Danio rerio mapk12 Mitogen-activated protein kinase 12

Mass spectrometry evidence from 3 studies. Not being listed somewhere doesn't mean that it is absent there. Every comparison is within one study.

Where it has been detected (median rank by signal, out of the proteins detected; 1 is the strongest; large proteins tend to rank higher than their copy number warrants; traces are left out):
larval trunk	no. 3000 of 5700 (1 study)
embryo	no. 3900 of 7700 (1 study)
liver	no. 3200 of 5200 (1 study)